## Zea mays TUBB1 (Tubulin beta-1 chain) [P18025]

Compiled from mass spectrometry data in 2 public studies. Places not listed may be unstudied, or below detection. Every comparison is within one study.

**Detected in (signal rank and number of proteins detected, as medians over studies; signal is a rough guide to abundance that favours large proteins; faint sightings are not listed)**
- embryo; #460 of 1700 (1 study)
- root; #620 of 990 (1 study)
- callus; #980 of 1400 (1 study)

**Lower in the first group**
- callus induced from immature embryo (one month) vs immature embryo, in callus induced in culture from immature zygotic embryos of maize Tuxpeño VS-535 vs immature zygotic embryos of maize Tuxpeño VS-535: 2.4-fold (n=3)
- low nitrogen (10% N) vs high nitrogen (100% N), in leaves of popcorn inbred line L80 (low nitrogen use efficiency) at V6 stage: 2.1-fold (n=3)